== beta-galactosidase (EC 3.2.1.23) (Lactase) (BT_4241) in Bacteroides thetaiotaomicron ==

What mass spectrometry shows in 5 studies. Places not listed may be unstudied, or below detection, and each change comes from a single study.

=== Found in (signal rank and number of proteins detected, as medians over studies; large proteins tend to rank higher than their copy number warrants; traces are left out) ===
- cultured cells (Bacteroides thetaiotaomicron with Agathobacter rectalis); rank 1200 of 2000 (1 study)
- cultured cells; rank 1200 of 2000 (3 studies, 460 to 1500)

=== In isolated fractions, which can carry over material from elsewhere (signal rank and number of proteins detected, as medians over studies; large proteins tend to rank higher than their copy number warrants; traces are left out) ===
- cultured cells, membranes; rank 770 of 3200 (1 study)

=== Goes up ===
- Bacteroides thetaiotaomicron VPI-5482 cultures in minimal medium; egg-white protein vs glucose as sole carbon source: 5.6x (n=3)
- Bacteroides thetaiotaomicron VPI-5482 cultures in minimal medium; mucin vs glucose as sole carbon source: 16x (n=3)
- Bacteroides thetaiotaomicron VPI-5482 cultures in minimal medium; soy protein vs glucose as sole carbon source: 4.6x (n=3)
- Bacteroides thetaiotaomicron VPI-5482 cultures in minimal medium; egg-white protein vs yeast protein as sole carbon source: 2.8x (n=4)
- whole cells of Bacteroides thetaiotaomicron VPI-5482; rokA (glucokinase) deletion vs wild type: 1.7x (n=5)

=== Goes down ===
- whole cells of Bacteroides thetaiotaomicron VPI-5482; BT1221 (G6PDH) deletion vs wild type: 3.4x (n=6)